## Protein abundance in human Huh-7 hepatoma cells (1 to 452 of 10870)

Huh-7 is a human hepatocellular carcinoma cell line that keeps some liver functions and is widely used in hepatitis virus research. It was profiled as an untreated parental line, one of a panel chosen to cover expression of as many solute carrier (SLC) transporters as possible. Cells were grown to confluence in serum-containing DMEM, lysed whole, digested and fractionated at high pH before label-free LC-MS/MS.

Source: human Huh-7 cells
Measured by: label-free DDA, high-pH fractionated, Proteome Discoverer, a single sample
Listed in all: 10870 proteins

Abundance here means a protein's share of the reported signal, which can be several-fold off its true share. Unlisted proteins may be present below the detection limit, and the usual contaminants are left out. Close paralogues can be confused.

ACTB (Actin, cytoplasmic 1): 1.2%; KRT8 (Keratin, type II cytoskeletal 8): 1.2%; FASN (Fatty acid synthase): 1.1%; GAPDH (Glyceraldehyde-3-phosphate dehydrogenase): 1%; EEF2 (Elongation factor 2): 0.96%; VIM (Vimentin): 0.91%; SPTAN1 (Spectrin alpha chain, non-erythrocytic 1): 0.81%; FLNA (Filamin-A): 0.77%; FLNB (Filamin-B): 0.72%.
H4C1 (Histone H4): 0.71%; HSPA8 (Heat shock cognate 71 kDa protein): 0.7%; ALDH1A1 (Aldehyde dehydrogenase 1A1): 0.7%; SPTBN1 (Spectrin beta chain, non-erythrocytic 1): 0.66%; HSPA5 (Endoplasmic reticulum chaperone BiP): 0.66%; AHNAK (Neuroblast differentiation-associated protein AHNAK): 0.63%; HSPD1 (60 kDa heat shock protein, mitochondrial): 0.59%; MYH9 (Myosin-9): 0.59%; PKM (Pyruvate kinase PKM): 0.57%.
ENO1 (Alpha-enolase): 0.5%; P4HB (Protein disulfide-isomerase): 0.48%; KRT18 (Keratin, type I cytoskeletal 18): 0.48%; VCP (Transitional endoplasmic reticulum ATPase): 0.47%; ACTN4 (Alpha-actinin-4): 0.47%; HSP90AB1 (Heat shock protein HSP 90-beta): 0.44%; HSP90AA1 (Heat shock protein HSP 90-alpha): 0.41%; TLN1 (Talin-1): 0.39%; ANXA2 (Annexin A2): 0.36%.
HNRNPM (Heterogeneous nuclear ribonucleoprotein M): 0.35%; VCL (Vinculin): 0.35%; DYNC1H1 (Cytoplasmic dynein 1 heavy chain 1): 0.33%; NCL (Nucleolin): 0.33%; PRKDC (DNA-dependent protein kinase catalytic subunit): 0.33%; PDIA3 (Protein disulfide-isomerase A3): 0.33%; ATP5F1B (ATP synthase F(1) complex subunit beta, mitochondrial): 0.32%; HSPA9 (Stress-70 protein, mitochondrial): 0.31%; HMGCS1 (Hydroxymethylglutaryl-CoA synthase, cytoplasmic): 0.31%.
ANXA5 (Annexin A5): 0.3%; HSP90B1 (Endoplasmin): 0.29%; ACLY (ATP-citrate synthase): 0.28%; TPI1 (Triosephosphate isomerase): 0.28%; IDH1 (Isocitrate dehydrogenase [NADP] cytoplasmic): 0.27%; WDR1 (WD repeat-containing protein 1): 0.26%; CCT3 (T-complex protein 1 subunit gamma): 0.26%; EEF1G (Elongation factor 1-gamma): 0.26%; PDIA4 (Protein disulfide-isomerase A4): 0.25%.
CCT8 (T-complex protein 1 subunit theta): 0.25%; HNRNPK (Heterogeneous nuclear ribonucleoprotein K): 0.24%; HNRNPU (Heterogeneous nuclear ribonucleoprotein U): 0.24%; LMNA (Prelamin-A/C): 0.24%; NES (Nestin): 0.23%; RRBP1 (Ribosome-binding protein 1): 0.23%; HNRNPA2B1 (Heterogeneous nuclear ribonucleoproteins A2/B1): 0.22%; RPS3A (Small ribosomal subunit protein eS1): 0.22%; GANAB (Neutral alpha-glucosidase AB): 0.22%.
CCT4 (T-complex protein 1 subunit delta): 0.22%; CALR (Calreticulin): 0.22%; RPS3 (Small ribosomal subunit protein uS3): 0.21%; CCT2 (T-complex protein 1 subunit beta): 0.21%; HNRNPC (Heterogeneous nuclear ribonucleoproteins C1/C2): 0.2%; YWHAZ (14-3-3 protein zeta/delta): 0.2%; RPL4 (Large ribosomal subunit protein uL4): 0.19%; CKB (Creatine kinase B-type): 0.19%; CCT5 (T-complex protein 1 subunit epsilon): 0.19%.
NPM1 (Nucleophosmin): 0.18%; ATP5F1A (ATP synthase F(1) complex subunit alpha, mitochondrial): 0.18%; LDHA (L-lactate dehydrogenase A chain): 0.18%; RPLP2 (Large ribosomal subunit protein P2): 0.18%; CLTC (Clathrin heavy chain 1): 0.18%; ATP1A1 (Sodium/potassium-transporting ATPase subunit alpha-1): 0.18%; TRIM28 (Transcription intermediary factor 1-beta): 0.18%; TKT (Transketolase): 0.18%; PPIB (Peptidyl-prolyl cis-trans isomerase B): 0.18%.
AHCY (Adenosylhomocysteinase): 0.17%; MDH2 (Malate dehydrogenase, mitochondrial): 0.17%; XRCC6 (X-ray repair cross-complementing protein 6): 0.17%; PC (Pyruvate carboxylase, mitochondrial): 0.17%; MAP4 (Microtubule-associated protein 4): 0.17%; PFN1 (Profilin-1): 0.17%; VIL1 (Villin-1): 0.17%; HSPA4 (Heat shock 70 kDa protein 4): 0.17%; PSAT1 (Phosphoserine aminotransferase): 0.17%.
CANX (Calnexin): 0.17%; PLEC (Plectin): 0.17%; HMGB1 (High mobility group protein B1): 0.16%; CKAP4 (Cytoskeleton-associated protein 4): 0.16%; PHGDH (D-3-phosphoglycerate dehydrogenase): 0.16%; CCT7 (T-complex protein 1 subunit eta): 0.15%; RPL8 (Large ribosomal subunit protein uL2): 0.15%; SND1 (Staphylococcal nuclease domain-containing protein 1): 0.15%; EIF4A1 (Eukaryotic initiation factor 4A-I): 0.15%.
GSTO1 (Glutathione S-transferase omega-1): 0.15%; ACTN1 (Alpha-actinin-1): 0.15%; RPN1 (Dolichyl-diphosphooligosaccharide--protein glycosyltransferase subunit 1): 0.15%; AARS1 (Alanine--tRNA ligase, cytoplasmic): 0.15%; CFL1 (Cofilin-1): 0.15%; YWHAE (14-3-3 protein epsilon): 0.14%; RPSA (Small ribosomal subunit protein uS2): 0.14%; RPL7A (Large ribosomal subunit protein eL8): 0.14%; RAN (GTP-binding nuclear protein Ran): 0.14%.
RPS2 (Small ribosomal subunit protein uS5): 0.14%; PGD (6-phosphogluconate dehydrogenase, decarboxylating): 0.14%; ANXA4 (Annexin A4): 0.14%; STIP1 (Stress-induced-phosphoprotein 1): 0.14%; PARP1 (Poly [ADP-ribose] polymerase 1): 0.14%; PRKCSH (Glucosidase 2 subunit beta): 0.14%; RACK1 (Small ribosomal subunit protein RACK1): 0.14%; H2BC12L (Histone H2B type F-S): 0.14%; CLIC1 (Chloride intracellular channel protein 1): 0.14%.
RPS19 (Small ribosomal subunit protein eS19): 0.14%; ACAT2 (Acetyl-CoA acetyltransferase, cytosolic): 0.13%; RPL3 (Large ribosomal subunit protein uL3): 0.13%; CSE1L (Exportin-2): 0.13%; UBA1 (Ubiquitin-like modifier-activating enzyme 1): 0.13%; SHMT2 (Serine hydroxymethyltransferase, mitochondrial): 0.13%; PDCD6IP (Programmed cell death 6-interacting protein): 0.13%; PABPC1 (Polyadenylate-binding protein 1): 0.13%; PEBP1 (Phosphatidylethanolamine-binding protein 1): 0.13%.
RPL6 (Large ribosomal subunit protein eL6): 0.13%; UGDH (UDP-glucose 6-dehydrogenase): 0.13%; RPS18 (Small ribosomal subunit protein uS13): 0.13%; PRDX6 (Peroxiredoxin-6): 0.13%; TUBB (Tubulin beta chain): 0.13%; HNRNPA3 (Heterogeneous nuclear ribonucleoprotein A3): 0.13%; HNRNPL (Heterogeneous nuclear ribonucleoprotein L): 0.13%; H1-5 (Histone H1.5): 0.13%; HSPH1 (Heat shock protein 105 kDa): 0.13%.
PCBP1 (Poly(rC)-binding protein 1): 0.13%; CCT6A (T-complex protein 1 subunit zeta): 0.13%; EPRS1 (Bifunctional glutamate/proline--tRNA ligase): 0.13%; KHSRP (Far upstream element-binding protein 2): 0.13%; SFPQ (Splicing factor, proline- and glutamine-rich): 0.13%; RPL18 (Large ribosomal subunit protein eL18): 0.12%; DHX9 (ATP-dependent RNA helicase A): 0.12%; RPS8 (Small ribosomal subunit protein eS8): 0.12%; RPS4X (Small ribosomal subunit protein eS4, X isoform): 0.12%.
LRPPRC (Leucine-rich PPR motif-containing protein, mitochondrial): 0.12%; NONO (Non-POU domain-containing octamer-binding protein): 0.12%; TAGLN2 (Transgelin-2): 0.12%; PDIA6 (Protein disulfide-isomerase A6): 0.12%; MTTP (Microsomal triglyceride transfer protein large subunit): 0.12%; PA2G4 (Proliferation-associated protein 2G4): 0.12%; SERPINH1 (Serpin H1): 0.12%; PCNA (Proliferating cell nuclear antigen): 0.12%; RPL10A (Large ribosomal subunit protein uL1): 0.11%.
HSPE1 (10 kDa heat shock protein, mitochondrial): 0.11%; RPLP0 (Large ribosomal subunit protein uL10): 0.11%; XRCC5 (X-ray repair cross-complementing protein 5): 0.11%; TAGLN (Transgelin): 0.11%; TCP1 (T-complex protein 1 subunit alpha): 0.11%; RPL7 (Large ribosomal subunit protein uL30): 0.11%; SYNCRIP (Heterogeneous nuclear ribonucleoprotein Q): 0.11%; ILF3 (Interleukin enhancer-binding factor 3): 0.11%; DPP3 (Dipeptidyl peptidase 3): 0.11%.
SLC3A2 (Amino acid transporter heavy chain SLC3A2): 0.11%; RPL10 (Large ribosomal subunit protein uL16): 0.11%; CALD1 (Caldesmon): 0.11%; COPA (Coatomer subunit alpha): 0.11%; RPS9 (Small ribosomal subunit protein uS4): 0.11%; GDI2 (Rab GDP dissociation inhibitor beta): 0.11%; KRT19 (Keratin, type I cytoskeletal 19): 0.11%; CORO1B (Coronin-1B): 0.11%; NME1 (Nucleoside diphosphate kinase A): 0.11%.
LAP3 (Cytosol aminopeptidase): 0.11%; RPL5 (Large ribosomal subunit protein uL18): 0.11%; TALDO1 (Transaldolase): 0.11%; ATIC (Bifunctional purine biosynthesis protein ATIC): 0.11%; PGK1 (Phosphoglycerate kinase 1): 0.11%; IGF2BP1 (Insulin-like growth factor 2 mRNA-binding protein 1): 0.11%; PDLIM5 (PDZ and LIM domain protein 5): 0.1%; MATR3 (Matrin-3): 0.1%; TUFM (Elongation factor Tu, mitochondrial): 0.1%.
PGAM1 (Phosphoglycerate mutase 1): 0.1%; RPL12 (Large ribosomal subunit protein uL11): 0.1%; RPL24 (Large ribosomal subunit protein eL24): 0.1%; RPL15 (Large ribosomal subunit protein eL15): 0.1%; EIF3A (Eukaryotic translation initiation factor 3 subunit A): 0.1%; ERP29 (Endoplasmic reticulum resident protein 29): 0.1%; EIF4G1 (Eukaryotic translation initiation factor 4 gamma 1): 0.1%; KPNB1 (Importin subunit beta-1): 0.1%; CAND1 (Cullin-associated NEDD8-dissociated protein 1): 0.1%.
FLNC (Filamin-C): 0.1%; RPL23A (Large ribosomal subunit protein uL23): 0.1%; ITGB1 (Integrin beta-1): 0.1%; MCM7 (DNA replication licensing factor MCM7): 0.099%; RPL13 (Large ribosomal subunit protein eL13): 0.099%; DHX15 (ATP-dependent RNA helicase DHX15): 0.099%; CTNNA1 (Catenin alpha-1): 0.099%; ZC3H15 (Zinc finger CCCH domain-containing protein 15): 0.098%; RPS25 (Small ribosomal subunit protein eS25): 0.097%.
DDX17 (Probable ATP-dependent RNA helicase DDX17): 0.096%; PHB1 (Prohibitin 1): 0.095%; HDLBP (Vigilin): 0.095%; DDX5 (Probable ATP-dependent RNA helicase DDX5): 0.094%; ANXA6 (Annexin A6): 0.093%; DLAT (Dihydrolipoyllysine-residue acetyltransferase component of pyruvate dehydrogenase complex, mitochondrial): 0.092%; CAP1 (Adenylyl cyclase-associated protein 1): 0.091%; HNRNPD (Heterogeneous nuclear ribonucleoprotein D0): 0.09%; HSPA1B (Heat shock 70 kDa protein 1B): 0.09%.
HYOU1 (Hypoxia up-regulated protein 1): 0.09%; TFRC (Transferrin receptor protein 1): 0.09%; ETFB (Electron transfer flavoprotein subunit beta): 0.09%; RAB7A (Ras-related protein Rab-7a): 0.089%; MCM4 (DNA replication licensing factor MCM4): 0.089%; SNRNP200 (U5 small nuclear ribonucleoprotein 200 kDa helicase): 0.088%; GOT2 (Aspartate aminotransferase, mitochondrial): 0.088%; ANXA3 (Annexin A3): 0.087%; MCM6 (DNA replication licensing factor MCM6): 0.087%.
IARS1 (Isoleucine--tRNA ligase, cytoplasmic): 0.087%; MCM2 (DNA replication licensing factor MCM2): 0.086%; IQGAP1 (Ras GTPase-activating-like protein IQGAP1): 0.085%; TPR (Nucleoprotein TPR): 0.084%; HSD17B4 (Peroxisomal multifunctional enzyme type 2): 0.084%; PHB2 (Prohibitin-2): 0.084%; SF3B2 (Splicing factor 3B subunit 2): 0.084%; EZR (Ezrin): 0.084%; GCN1 (Stalled ribosome sensor GCN1): 0.084%.
SLC25A3 (Solute carrier family 25 member 3): 0.083%; MCM3 (DNA replication licensing factor MCM3): 0.082%; SERBP1 (SERPINE1 mRNA-binding protein 1): 0.081%; RPL23 (Large ribosomal subunit protein uL14): 0.081%; ALDH18A1 (Delta-1-pyrroline-5-carboxylate synthase): 0.081%; HSPB1 (Heat shock protein beta-1): 0.08%; RPL27 (Large ribosomal subunit protein eL27): 0.08%; RPS5 (Small ribosomal subunit protein uS7): 0.08%; LASP1 (LIM and SH3 domain protein 1): 0.079%.
RPL17 (Large ribosomal subunit protein uL22): 0.079%; COPG1 (Coatomer subunit gamma-1): 0.079%; FABP1 (Fatty acid-binding protein, liver): 0.077%; SET (Protein SET): 0.077%; RPS14 (Small ribosomal subunit protein uS11): 0.077%; DARS1 (Aspartate--tRNA ligase, cytoplasmic): 0.077%; EEF1D (Elongation factor 1-delta): 0.077%; DDB1 (DNA damage-binding protein 1): 0.076%; PSMD2 (26S proteasome non-ATPase regulatory subunit 2): 0.076%.
RPL36 (Large ribosomal subunit protein eL36): 0.076%; CSRP1 (Cysteine and glycine-rich protein 1): 0.076%; HADHA (Trifunctional enzyme subunit alpha, mitochondrial): 0.076%; RPL27A (Large ribosomal subunit protein uL15): 0.075%; GSR (Glutathione reductase, mitochondrial): 0.075%; SCFD1 (Sec1 family domain-containing protein 1): 0.075%; MDH1 (Malate dehydrogenase, cytoplasmic): 0.075%; RPL13A (Large ribosomal subunit protein uL13): 0.075%; MCM5 (DNA replication licensing factor MCM5): 0.074%.
SEC31A (Protein transport protein Sec31A): 0.074%; UGP2 (UTP--glucose-1-phosphate uridylyltransferase): 0.074%; PSPH (Phosphoserine phosphatase): 0.074%; PPP2R1A (Serine/threonine-protein phosphatase 2A 65 kDa regulatory subunit A alpha isoform): 0.074%; SRRM2 (Serine/arginine repetitive matrix protein 2): 0.074%; DBN1 (Drebrin): 0.073%; RPS13 (Small ribosomal subunit protein uS15): 0.072%; MTHFD1 (C-1-tetrahydrofolate synthase, cytoplasmic): 0.072%; UPF1 (Regulator of nonsense transcripts 1): 0.072%.
PRMT1 (Protein arginine N-methyltransferase 1): 0.072%; IMPDH2 (Inosine-5'-monophosphate dehydrogenase 2): 0.072%; DPYSL2 (Dihydropyrimidinase-related protein 2): 0.071%; HNRNPA1 (Heterogeneous nuclear ribonucleoprotein A1): 0.07%; MACF1 (Microtubule-actin cross-linking factor 1, isoforms 1/2/3/4/5): 0.07%; IDH2 (Isocitrate dehydrogenase [NADP], mitochondrial): 0.07%; KARS1 (Lysine--tRNA ligase): 0.07%; CALM3 (Calmodulin-3): 0.069%; KTN1 (Kinectin): 0.069%.
SF3B1 (Splicing factor 3B subunit 1): 0.069%; ATP2A2 (Sarcoplasmic/endoplasmic reticulum calcium ATPase 2): 0.069%; ALDH2 (Aldehyde dehydrogenase, mitochondrial): 0.068%; RBM14 (RNA-binding protein 14): 0.068%; QARS1 (Glutamine--tRNA ligase): 0.068%; PLIN3 (Perilipin-3): 0.068%; PAICS (Bifunctional phosphoribosylaminoimidazole carboxylase/phosphoribosylaminoimidazole succinocarboxamide synthetase): 0.068%; ALDOA (Fructose-bisphosphate aldolase A): 0.068%; CNN2 (Calponin-2): 0.067%.
TJP2 (Tight junction protein 2): 0.067%; PDLIM1 (PDZ and LIM domain protein 1): 0.067%; VARS1 (Valine--tRNA ligase): 0.066%; RPS11 (Small ribosomal subunit protein uS17): 0.066%; ETFA (Electron transfer flavoprotein subunit alpha, mitochondrial): 0.066%; PRPF19 (Pre-mRNA-processing factor 19): 0.066%; APOE (Apolipoprotein E): 0.066%; COPB1 (Coatomer subunit beta): 0.066%; RTN4 (Reticulon-4): 0.066%.
RPS16 (Small ribosomal subunit protein uS9): 0.065%; PRPF8 (Pre-mRNA-processing-splicing factor 8): 0.065%; RPL14 (Large ribosomal subunit protein eL14): 0.065%; RPS6 (Small ribosomal subunit protein eS6): 0.064%; PSMD11 (26S proteasome non-ATPase regulatory subunit 11): 0.064%; PTGES3 (Prostaglandin E synthase 3): 0.064%; EFTUD2 (116 kDa U5 small nuclear ribonucleoprotein component): 0.063%; FEN1 (Flap endonuclease 1): 0.063%; ESYT1 (Extended synaptotagmin-1): 0.063%.
RARS1 (Arginine--tRNA ligase, cytoplasmic): 0.062%; MYH10 (Myosin-10): 0.062%; EIF3B (Eukaryotic translation initiation factor 3 subunit B): 0.062%; APEX1 (DNA repair nuclease/redox regulator APEX1): 0.061%; PSMC2 (26S proteasome regulatory subunit 7): 0.061%; CALU (Calumenin): 0.061%; HADHB (Trifunctional enzyme subunit beta, mitochondrial): 0.061%; SRSF1 (Serine/arginine-rich splicing factor 1): 0.061%; RANGAP1 (Ran GTPase-activating protein 1): 0.061%.
PSME1 (Proteasome activator complex subunit 1): 0.061%; EEF1B2 (Elongation factor 1-beta): 0.061%; TES (Testin): 0.061%; PRDX2 (Peroxiredoxin-2): 0.061%; LRP1 (Prolow-density lipoprotein receptor-related protein 1): 0.061%; IMMT (MICOS complex subunit MIC60): 0.061%; S100P (Protein S100-P): 0.061%; RPS12 (Small ribosomal subunit protein eS12): 0.06%; ACSL3 (Fatty acid CoA ligase Acsl3): 0.06%.
PLIN2 (Perilipin-2): 0.06%; PPA1 (Inorganic pyrophosphatase): 0.059%; TXN (Thioredoxin): 0.059%; CS (Citrate synthase, mitochondrial): 0.059%; RPS10 (Small ribosomal subunit protein eS10): 0.059%; HUWE1 (E3 ubiquitin-protein ligase HUWE1): 0.059%; ADH5 (Alcohol dehydrogenase class-3): 0.059%; EGFR (Epidermal growth factor receptor): 0.059%; ACTR3 (Actin-related protein 3): 0.059%.
GFPT1 (Glutamine--fructose-6-phosphate aminotransferase [isomerizing] 1): 0.058%; IPO5 (Importin-5): 0.058%; RPS6KA3 (Ribosomal protein S6 kinase alpha-3): 0.058%; G3BP1 (Ras GTPase-activating protein-binding protein 1): 0.058%; LMNB1 (Lamin-B1): 0.058%; ZYX (Zyxin): 0.058%; GPI (Glucose-6-phosphate isomerase): 0.057%; EPPK1 (Epiplakin): 0.057%; COPB2 (Coatomer subunit beta'): 0.057%.
CAPZB (F-actin-capping protein subunit beta): 0.057%; VDAC1 (Non-selective voltage-gated ion channel VDAC1): 0.057%; EIF3C (Eukaryotic translation initiation factor 3 subunit C): 0.057%; FKBP4 (Peptidyl-prolyl cis-trans isomerase FKBP4): 0.057%; ELAVL1 (ELAV-like protein 1): 0.057%; LMAN1 (Protein ERGIC-53): 0.057%; TOP1 (DNA topoisomerase 1): 0.057%; RPS20 (Small ribosomal subunit protein uS10): 0.057%; GLUD1 (Glutamate dehydrogenase 1, mitochondrial): 0.057%.
TUBA4A (Tubulin alpha-4A chain): 0.056%; DDX1 (ATP-dependent RNA helicase DDX1): 0.056%; GOT1 (Aspartate aminotransferase, cytoplasmic): 0.056%; EIF5B (Eukaryotic translation initiation factor 5B): 0.056%; ARCN1 (Coatomer subunit delta): 0.056%; GLO1 (Lactoylglutathione lyase): 0.056%; CEBPA (CCAAT/enhancer-binding protein alpha): 0.056%; PDLIM7 (PDZ and LIM domain protein 7): 0.056%; ECH1 (Delta(3,5)-Delta(2,4)-dienoyl-CoA isomerase, mitochondrial): 0.055%.
XRN2 (5'-3' exoribonuclease 2): 0.055%; ITGAV (Integrin alpha-V): 0.055%; GTF2I (General transcription factor II-I): 0.054%; PSMC1 (26S proteasome regulatory subunit 4): 0.054%; LRRC59 (Leucine-rich repeat-containing protein 59): 0.054%; PARK7 (Parkinson disease protein 7): 0.054%; EPHX1 (Epoxide hydrolase 1): 0.054%; RUVBL2 (RuvB-like 2): 0.054%; CYB5R3 (NADH-cytochrome b5 reductase 3): 0.054%.
RANBP2 (E3 SUMO-protein ligase RanBP2): 0.054%; PSMA7 (Proteasome subunit alpha type-7): 0.054%; RPS15A (Small ribosomal subunit protein uS8): 0.054%; AIP (AH receptor-interacting protein): 0.054%; ARHGAP5 (Rho GTPase-activating protein 5): 0.054%; NARS1 (Asparagine--tRNA ligase, cytoplasmic): 0.053%; GARS1 (Glycine--tRNA ligase): 0.053%; MYL6 (Myosin light polypeptide 6): 0.053%; RPL22 (Large ribosomal subunit protein eL22): 0.052%.
UGGT1 (UDP-glucose:glycoprotein glucosyltransferase 1): 0.052%; SSB (Lupus La protein): 0.052%; U2AF2 (Splicing factor U2AF 65 kDa subunit): 0.052%; TARS1 (Threonine--tRNA ligase 1, cytoplasmic): 0.052%; POR (NADPH--cytochrome P450 reductase): 0.052%; MARS1 (Methionine--tRNA ligase, cytoplasmic): 0.052%; FUS (RNA-binding protein FUS): 0.052%; YARS1 (Tyrosine--tRNA ligase, cytoplasmic): 0.051%; NUDC (Nuclear migration protein nudC): 0.051%.
CORO1C (Coronin-1C): 0.051%; ALDOC (Fructose-bisphosphate aldolase C): 0.051%; RPL21 (Large ribosomal subunit protein eL21): 0.05%; NOP2 (28S rRNA (cytosine(4447)-C(5))-methyltransferase): 0.05%; NSFL1C (NSFL1 cofactor p47): 0.05%; PSAP (Prosaposin): 0.05%; USO1 (General vesicular transport factor p115): 0.05%; PIK3C2A (Phosphatidylinositol 4-phosphate 3-kinase C2 domain-containing subunit alpha): 0.05%; CSDE1 (Cold shock domain-containing protein E1): 0.05%.
PSMA5 (Proteasome subunit alpha type-5): 0.049%; RALY (RNA-binding protein Raly): 0.049%; CRYZ (Quinone oxidoreductase): 0.049%; LMAN2 (Vesicular integral-membrane protein VIP36): 0.049%; FDPS (Farnesyl pyrophosphate synthase): 0.049%; MYBBP1A (Myb-binding protein 1A): 0.049%; RPL35 (Large ribosomal subunit protein uL29): 0.048%; SNRNP70 (U1 small nuclear ribonucleoprotein 70 kDa): 0.048%; PSMC6 (26S proteasome regulatory subunit 10B): 0.048%.
SF3B3 (Splicing factor 3B subunit 3): 0.048%; PSMA1 (Proteasome subunit alpha type-1): 0.048%; ATP1B1 (Sodium/potassium-transporting ATPase subunit beta-1): 0.048%; EIF4A3 (Eukaryotic initiation factor 4A-III): 0.048%; PFAS (Phosphoribosylformylglycinamidine synthase): 0.048%; HNRNPA0 (Heterogeneous nuclear ribonucleoprotein A0): 0.048%; NOP56 (Nucleolar protein 56): 0.048%; VDAC2 (Non-selective voltage-gated ion channel VDAC2): 0.048%; USP5 (Ubiquitin carboxyl-terminal hydrolase 5): 0.048%.
CTNND1 (Catenin delta-1): 0.047%; PSMC5 (26S proteasome regulatory subunit 8): 0.047%; TUBB6 (Tubulin beta-6 chain): 0.047%; MAPRE1 (Microtubule-associated protein RP/EB family member 1): 0.047%; NACA (Nascent polypeptide-associated complex subunit alpha, muscle-specific form): 0.047%; RPL28 (Large ribosomal subunit protein eL28): 0.047%; RUVBL1 (RuvB-like 1): 0.047%; FN1 (Fibronectin): 0.047%; C1QBP (Complement component 1 Q subcomponent-binding protein, mitochondrial): 0.047%.
AIFM1 (Apoptosis-inducing factor 1, mitochondrial): 0.047%; HNRNPDL (Heterogeneous nuclear ribonucleoprotein D-like): 0.046%; ATP5PO (ATP synthase peripheral stalk subunit OSCP, mitochondrial): 0.046%; RPL32 (Large ribosomal subunit protein eL32): 0.046%; SEPTIN9 (Septin-9): 0.046%; FH (Fumarate hydratase, mitochondrial): 0.046%; USP14 (Ubiquitin carboxyl-terminal hydrolase 14): 0.046%; HNRNPUL1 (Heterogeneous nuclear ribonucleoprotein U-like protein 1): 0.046%; SOSTDC1 (Sclerostin domain-containing protein 1): 0.046%.
RPS23 (Small ribosomal subunit protein uS12): 0.046%; FUBP1 (Far upstream element-binding protein 1): 0.046%; RPL18A (Large ribosomal subunit protein eL20): 0.046%; PCBP2 (Poly(rC)-binding protein 2): 0.046%; FSCN1 (Fascin): 0.046%; MAT2A (S-adenosylmethionine synthase isoform type-2): 0.046%; ATL3 (Atlastin-3): 0.046%; RPN2 (Dolichyl-diphosphooligosaccharide--protein glycosyltransferase subunit 2): 0.045%; RPL11 (Large ribosomal subunit protein uL5): 0.045%.
KIF5B (Kinesin-1 heavy chain): 0.045%; PTBP1 (Polypyrimidine tract-binding protein 1): 0.045%; DDX21 (Nucleolar RNA helicase 2): 0.045%; RPL35A (Large ribosomal subunit protein eL33): 0.045%; RPS26 (Small ribosomal subunit protein eS26): 0.045%; NHERF1 (Na(+)/H(+) exchange regulatory cofactor NHE-RF1): 0.045%; TRMT112 (Multifunctional methyltransferase subunit TRM112-like protein): 0.045%; MKI67 (Proliferation marker protein Ki-67): 0.044%; KHDRBS1 (KH domain-containing, RNA-binding, signal transduction-associated protein 1): 0.044%.
G6PD (Glucose-6-phosphate 1-dehydrogenase): 0.044%; FDFT1 (Squalene synthase): 0.044%; RNH1 (Ribonuclease inhibitor): 0.044%; PYGB (Glycogen phosphorylase, brain form): 0.044%; BCAM (Basal cell adhesion molecule): 0.044%; RPL34 (Large ribosomal subunit protein eL34): 0.044%; ARHGDIA (Rho GDP-dissociation inhibitor 1): 0.044%; LARS1 (Leucine--tRNA ligase, cytoplasmic): 0.044%; TXNDC5 (Thioredoxin domain-containing protein 5): 0.044%.
UBR4 (E3 ubiquitin-protein ligase UBR4): 0.044%; EPB41L2 (Band 4.1-like protein 2): 0.044%; DSTN (Destrin): 0.044%; DDX39B (Spliceosome RNA helicase DDX39B): 0.043%; FBL (rRNA 2'-O-methyltransferase fibrillarin): 0.043%; RPL31 (Large ribosomal subunit protein eL31): 0.043%; YWHAB (14-3-3 protein beta/alpha): 0.043%; GART (Trifunctional purine biosynthetic protein adenosine-3): 0.043%; RTCB (RNA-splicing ligase RtcB homolog): 0.043%.
PSMB1 (Proteasome subunit beta type-1): 0.043%; XPO1 (Exportin-1): 0.043%.

Keratins 8 and 18 rank high, as is typical of hepatocyte-derived cells. Fatty acid synthase, ATP-citrate synthase and the cholesterol-synthesis enzyme HMGCS1 also sit near the top, reflecting active lipid synthesis, as does aldehyde dehydrogenase 1A1.